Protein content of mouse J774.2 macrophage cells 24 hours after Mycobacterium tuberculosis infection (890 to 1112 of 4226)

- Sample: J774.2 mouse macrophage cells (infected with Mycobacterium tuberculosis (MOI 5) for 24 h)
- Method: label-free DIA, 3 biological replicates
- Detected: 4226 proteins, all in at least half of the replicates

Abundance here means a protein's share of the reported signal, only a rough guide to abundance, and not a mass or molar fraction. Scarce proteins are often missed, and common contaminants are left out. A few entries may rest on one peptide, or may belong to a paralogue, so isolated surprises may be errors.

- Hsph1 (Heat shock protein 105 kDa) | 0.018%
- Btf3l4 (Transcription factor BTF3 homolog 4) | 0.018%
- Erap1 (Endoplasmic reticulum aminopeptidase 1) | 0.018%
- Rbbp4 (Histone-binding protein RBBP4) | 0.018%
- Copb1 (Coatomer subunit beta) | 0.018%
- Tomm34 (Mitochondrial import receptor subunit TOM34) | 0.018%
- Scp2 (Sterol carrier protein 2) | 0.018%
- Rrm1 (Ribonucleoside-diphosphate reductase large subunit) | 0.018%
- Dcps (m7GpppX diphosphatase) | 0.018%
- Kpna3 (Importin subunit alpha-4) | 0.018%
- Osbpl8 (Oxysterol-binding protein-related protein 8) | 0.018%
- Stt3a (Dolichyl-diphosphooligosaccharide--protein glycosyltransferase subunit STT3A) | 0.018%
- Tubb6 (Tubulin beta-6 chain) | 0.018%
- Psmd6 (26S proteasome non-ATPase regulatory subunit 6) | 0.018%
- Colgalt1 (Procollagen galactosyltransferase 1) | 0.018%
- FAM120A (Constitutive coactivator of PPAR-gamma-like protein 1) | 0.018%
- Snx12 (Sorting nexin-12) | 0.018%
- Tor1aip1 (Torsin-1A-interacting protein 1) | 0.018%
- Nop56 (Nucleolar protein 56) | 0.018%
- Abracl (Costars family protein ABRACL) | 0.018%
- Hk3 (Hexokinase-3) | 0.018%
- Eif3k (Eukaryotic translation initiation factor 3 subunit K) | 0.018%
- Eloc (Elongin-C) | 0.018%
- Vps26a (Vacuolar protein sorting-associated protein 26A) | 0.018%
- Luc7l2 (Putative RNA-binding protein Luc7-like 2) | 0.018%
- Ube2k (Ubiquitin-conjugating enzyme E2 K) | 0.018%
- Msr1 (Macrophage scavenger receptor types I and II) | 0.018%
- Gcsh (Glycine cleavage system H protein, mitochondrial) | 0.018%
- Atxn2l (Ataxin-2-like protein) | 0.018%
- Rrbp1 (Ribosome-binding protein 1) | 0.018%
- Tmx1 (Thioredoxin-related transmembrane protein 1) | 0.018%
- Pdap1 (28 kDa heat- and acid-stable phosphoprotein) | 0.018%
- Ap2a2 (AP-2 complex subunit alpha-2) | 0.018%
- Lcp2 (Lymphocyte cytosolic protein 2) | 0.018%
- Dnajc7 (DnaJ homolog subfamily C member 7) | 0.018%
- Ctps1 (CTP synthase 1) | 0.018%
- Rev3l (DNA polymerase zeta catalytic subunit) | 0.018%
- Xpo5 (Exportin-5) | 0.018%
- Gstm1 (Glutathione S-transferase Mu 1) | 0.018%
- Grb2 (Growth factor receptor-bound protein 2) | 0.018%
- Arhgap1 (Rho GTPase-activating protein 1) | 0.017%
- Atp6v0c (V-type proton ATPase 16 kDa proteolipid subunit c) | 0.017%
- Mthfd1l (Monofunctional C1-tetrahydrofolate synthase, mitochondrial) | 0.017%
- Drg1 (Developmentally-regulated GTP-binding protein 1) | 0.017%
- Glod4 (Glyoxalase domain-containing protein 4) | 0.017%
- Cpsf6 (Cleavage and polyadenylation specificity factor subunit 6) | 0.017%
- Sh3gl1 (Endophilin-A2) | 0.017%
- Prpf8 (Pre-mRNA-processing-splicing factor 8) | 0.017%
- Kras (GTPase KRas) | 0.017%
- Chmp4b (Charged multivesicular body protein 4b) | 0.017%
- Septin11 (Septin-11) | 0.017%
- Rab6a (Ras-related protein Rab-6A) | 0.017%
- Srsf5 (Serine/arginine-rich splicing factor 5) | 0.017%
- Cad (Multifunctional protein CAD) | 0.017%
- Ndufv1 (NADH dehydrogenase [ubiquinone] flavoprotein 1, mitochondrial) | 0.017%
- Srbd1 (S1 RNA-binding domain-containing protein 1) | 0.017%
- Sf3b1 (Splicing factor 3B subunit 1) | 0.017%
- Naxe (NAD(P)H-hydrate epimerase) | 0.017%
- Sart1 (U4/U6.U5 tri-snRNP-associated protein 1) | 0.017%
- Rbmxl1 (RNA binding motif protein, X-linked-like-1) | 0.017%
- Aimp1 (Aminoacyl tRNA synthase complex-interacting multifunctional protein 1) | 0.017%
- Atp6v1g1 (V-type proton ATPase subunit G 1) | 0.017%
- Coro1b (Coronin-1B) | 0.017%
- Ap2m1 (AP-2 complex subunit mu) | 0.017%
- Slc38a2 (Sodium-coupled neutral amino acid symporter 2) | 0.017%
- Aifm1 (Apoptosis-inducing factor 1, mitochondrial) | 0.017%
- Bysl (Bystin) | 0.017%
- Rsl1d1 (Ribosomal L1 domain-containing protein 1) | 0.017%
- Ap1b1 (AP-1 complex subunit beta-1) | 0.017%
- Gusb (Beta-glucuronidase) | 0.017%
- Nudcd2 (NudC domain-containing protein 2) | 0.017%
- Ilk (Scaffold protein ILK) | 0.017%
- Dnmt1 (DNA (cytosine-5)-methyltransferase 1) | 0.017%
- Dnttip2 (Deoxynucleotidyltransferase terminal-interacting protein 2) | 0.017%
- Coa3 (Cytochrome c oxidase assembly factor 3 homolog, mitochondrial) | 0.017%
- Mars1 (Methionine--tRNA ligase, cytoplasmic) | 0.017%
- Fth1 (Ferritin heavy chain) | 0.017%
- Hspbp1 (Hsp70-binding protein 1) | 0.017%
- Mesd (LRP chaperone MESD) | 0.017%
- Idh2 (Isocitrate dehydrogenase [NADP], mitochondrial) | 0.016%
- Gls (Glutaminase kidney isoform, mitochondrial) | 0.016%
- Lman1 (Protein ERGIC-53) | 0.016%
- Atp6v1c1 (V-type proton ATPase subunit C 1) | 0.016%
- Plpbp (Pyridoxal phosphate homeostasis protein) | 0.016%
- Mpp1 (55 kDa erythrocyte membrane protein) | 0.016%
- Rsu1 (Ras suppressor protein 1) | 0.016%
- Wars1 (Tryptophan--tRNA ligase, cytoplasmic) | 0.016%
- Ilf3 (Interleukin enhancer-binding factor 3) | 0.016%
- Trex1 (Three-prime repair exonuclease 1) | 0.016%
- Napa (Alpha-soluble NSF attachment protein) | 0.016%
- Arpc5l (Actin-related protein 2/3 complex subunit 5-like protein) | 0.016%
- Lxn (Latexin) | 0.016%
- Tomm20 (Mitochondrial import receptor subunit TOM20 homolog) | 0.016%
- Naa10 (N-alpha-acetyltransferase 10) | 0.016%
- Niban1 (Protein Niban 1) | 0.016%
- Dnaja4 (DnaJ homolog subfamily A member 4) | 0.016%
- Csnk2b (Casein kinase II subunit beta) | 0.016%
- Cltb (Clathrin light chain B) | 0.016%
- Ddx6 (Probable ATP-dependent RNA helicase DDX6) | 0.016%
- Polr2b (DNA-directed RNA polymerase II subunit RPB2) | 0.016%
- Txndc12 (Thioredoxin domain-containing protein 12) | 0.016%
- Anxa11 (Annexin A11) | 0.016%
- Ndufs1 (NADH-ubiquinone oxidoreductase 75 kDa subunit, mitochondrial) | 0.016%
- Pafah1b2 (Platelet-activating factor acetylhydrolase IB subunit alpha2) | 0.016%
- Tufm (Elongation factor Tu, mitochondrial) | 0.016%
- Myo1c (Unconventional myosin-Ic) | 0.016%
- Safb2 (Scaffold attachment factor B2) | 0.016%
- Rab10 (Ras-related protein Rab-10) | 0.016%
- Supt4h1a/Supt4h1b (Transcription elongation factor SPT4-A) | 0.016%
- Kif5b (Kinesin-1 heavy chain) | 0.016%
- Qki (KH domain-containing RNA-binding protein QKI) | 0.016%
- Nae1 (NEDD8-activating enzyme E1 regulatory subunit) | 0.016%
- U2af1 (Splicing factor U2AF 35 kDa subunit) | 0.016%
- Dhfr (Dihydrofolate reductase) | 0.016%
- Twf2 (Twinfilin-2) | 0.016%
- Smarca5 (SWI/SNF-related matrix-associated actin-dependent regulator of chromatin subfamily A member 5) | 0.016%
- Mat2b (Methionine adenosyltransferase 2 subunit beta) | 0.016%
- H2-L (H-2 class I histocompatibility antigen, L-D alpha chain) | 0.016%
- Cops4 (COP9 signalosome complex subunit 4) | 0.016%
- Cyb5b (Cytochrome b5 type B) | 0.016%
- Timm50 (Mitochondrial import inner membrane translocase subunit TIM50) | 0.016%
- Apbb1ip (Amyloid beta A4 precursor protein-binding family B member 1-interacting protein) | 0.016%
- Snrnp70 (U1 small nuclear ribonucleoprotein 70 kDa) | 0.015%
- Cox6b1 (Cytochrome c oxidase subunit 6B1) | 0.015%
- Chordc1 (Cysteine and histidine-rich domain-containing protein 1) | 0.015%
- Cbr3 (Carbonyl reductase [NADPH] 3) | 0.015%
- Clta (Clathrin light chain A) | 0.015%
- Prrc2c (Protein PRRC2C) | 0.015%
- Atp6v1e1 (V-type proton ATPase subunit E 1) | 0.015%
- Msmo1 (Methylsterol monooxygenase 1) | 0.015%
- Lrpap1 (Alpha-2-macroglobulin receptor-associated protein) | 0.015%
- Hadha (Trifunctional enzyme subunit alpha, mitochondrial) | 0.015%
- Rab1a (Ras-related protein Rab-1A) | 0.015%
- Tnpo1 (Transportin-1) | 0.015%
- Atp2b1 (Plasma membrane calcium-transporting ATPase 1) | 0.015%
- Inpp5d (Phosphatidylinositol 3,4,5-trisphosphate 5-phosphatase 1) | 0.015%
- Ube2m (NEDD8-conjugating enzyme Ubc12) | 0.015%
- Ssrp1 (FACT complex subunit SSRP1) | 0.015%
- Nt5c2 (Cytosolic purine 5'-nucleotidase) | 0.015%
- Ergic1 (Endoplasmic reticulum-Golgi intermediate compartment protein 1) | 0.015%
- Lactb2 (Endoribonuclease LACTB2) | 0.015%
- Plin3 (Perilipin-3) | 0.015%
- Rbm17 (Splicing factor 45) | 0.015%
- Atp5f1d (ATP synthase F(1) complex subunit delta, mitochondrial) | 0.015%
- Tcea1 (Transcription elongation factor A protein 1) | 0.015%
- Gart (Trifunctional purine biosynthetic protein adenosine-3) | 0.015%
- Rangap1 (Ran GTPase-activating protein 1) | 0.015%
- Sec61b (Protein transport protein Sec61 subunit beta) | 0.015%
- Pygl (Glycogen phosphorylase, liver form) | 0.015%
- Umps (Uridine 5'-monophosphate synthase) | 0.015%
- Soat1 (Sterol O-acyltransferase 1) | 0.015%
- Dnaja1 (DnaJ homolog subfamily A member 1) | 0.015%
- Rab2a (Ras-related protein Rab-2A) | 0.015%
- Arl1 (ADP-ribosylation factor-like protein 1) | 0.015%
- Sumo1 (Small ubiquitin-related modifier 1) | 0.015%
- Ttn (Titin) | 0.015%
- Zc3hav1 (Zinc finger CCCH-type antiviral protein 1) | 0.015%
- Ctnnbl1 (Beta-catenin-like protein 1) | 0.015%
- Arhgef6 (Rho guanine nucleotide exchange factor 6) | 0.015%
- Atp6v1f (V-type proton ATPase subunit F) | 0.015%
- Rps6ka5 (Ribosomal protein S6 kinase alpha-5) | 0.015%
- Eif5b (Eukaryotic translation initiation factor 5B) | 0.015%
- Tomm40 (Mitochondrial import receptor subunit TOM40 homolog) | 0.015%
- Bcat1 (Branched-chain-amino-acid aminotransferase, cytosolic) | 0.015%
- Psmd9 (26S proteasome non-ATPase regulatory subunit 9) | 0.015%
- Emc1 (ER membrane protein complex subunit 1) | 0.015%
- Gcn1 (Stalled ribosome sensor GCN1) | 0.015%
- Cdk1 (Cyclin-dependent kinase 1) | 0.015%
- Ndufa4 (Cytochrome c oxidase subunit NDUFA4) | 0.015%
- Prkcd (Protein kinase C delta type) | 0.015%
- Stom (Stomatin) | 0.015%
- Pgrmc2 (Membrane-associated progesterone receptor component 2) | 0.015%
- Ptk2b (Protein-tyrosine kinase 2-beta) | 0.014%
- Dkc1 (H/ACA ribonucleoprotein complex subunit DKC1) | 0.014%
- Reep5 (Receptor expression-enhancing protein 5) | 0.014%
- Spcs3 (Signal peptidase complex subunit 3) | 0.014%
- Bola1 (BolA-like protein 1) | 0.014%
- Lmnb2 (Lamin-B2) | 0.014%
- Smu1 (WD40 repeat-containing protein SMU1) | 0.014%
- Prpf40a (Pre-mRNA-processing factor 40 homolog A) | 0.014%
- Dnase2 (Deoxyribonuclease-2-alpha) | 0.014%
- Dusp3 (Dual specificity protein phosphatase 3) | 0.014%
- Ndufb5 (NADH dehydrogenase [ubiquinone] 1 beta subcomplex subunit 5, mitochondrial) | 0.014%
- Tpr (Nucleoprotein TPR) | 0.014%
- Ostc (Oligosaccharyltransferase complex subunit OSTC) | 0.014%
- Matr3 (Matrin-3) | 0.014%
- Acp6 (Lysophosphatidic acid phosphatase type 6) | 0.014%
- Mad2l1 (Mitotic spindle assembly checkpoint protein MAD2A) | 0.014%
- Stx7 (Syntaxin-7) | 0.014%
- Hibadh (3-hydroxyisobutyrate dehydrogenase, mitochondrial) | 0.014%
- Pdha1 (Pyruvate dehydrogenase E1 component subunit alpha, somatic form, mitochondrial) | 0.014%
- Ndufa8 (NADH dehydrogenase [ubiquinone] 1 alpha subcomplex subunit 8) | 0.014%
- Cope (Coatomer subunit epsilon) | 0.014%
- Ctnnd1 (Catenin delta-1) | 0.014%
- Mtco2 (Cytochrome c oxidase subunit 2) | 0.014%
- Smc2 (Structural maintenance of chromosomes protein 2) | 0.014%
- Get3 (ATPase GET3) | 0.014%
- Sec23b (Protein transport protein Sec23B) | 0.014%
- Sucla2 (Succinate--CoA ligase [ADP-forming] subunit beta, mitochondrial) | 0.014%
- Pabpn1 (Polyadenylate-binding protein 2) | 0.014%
- Abce1 (ATP-binding cassette sub-family E member 1) | 0.014%
- Cops5 (COP9 signalosome complex subunit 5) | 0.014%
- Raver1 (Ribonucleoprotein PTB-binding 1) | 0.014%
- Bsg (Basigin) | 0.014%
- Aldh1l1 (Cytosolic 10-formyltetrahydrofolate dehydrogenase) | 0.014%
- Tomm70 (Mitochondrial import receptor subunit TOM70) | 0.014%
- Gar1 (H/ACA ribonucleoprotein complex subunit 1) | 0.014%
- Psmb5 (Proteasome subunit beta type-5) | 0.014%
- Gnb1 (Guanine nucleotide-binding protein G(I)/G(S)/G(T) subunit beta-1) | 0.014%
- Cbx1 (Chromobox protein homolog 1) | 0.014%
- Lsm8 (U6 snRNA-associated Sm-like protein LSm8) | 0.014%
- Cstf2 (Cleavage stimulation factor subunit 2) | 0.014%
- Sgta (Small glutamine-rich tetratricopeptide repeat-containing protein alpha) | 0.014%
- Srrm2 (Serine/arginine repetitive matrix protein 2) | 0.014%
- Rbm39 (RNA-binding protein 39) | 0.014%
- Clns1a (Methylosome subunit pICln) | 0.014%
- Atg3 (Ubiquitin-like-conjugating enzyme ATG3) | 0.014%
- Ndufa13 (NADH dehydrogenase [ubiquinone] 1 alpha subcomplex subunit 13) | 0.014%
- Trap1 (Heat shock protein 75 kDa, mitochondrial) | 0.014%
- Pld4 (5'-3' exonuclease PLD4) | 0.014%
- Zyx (Zyxin) | 0.014%
- Nptn (Neuroplastin) | 0.014%
- Alox5ap (Arachidonate 5-lipoxygenase-activating protein) | 0.014%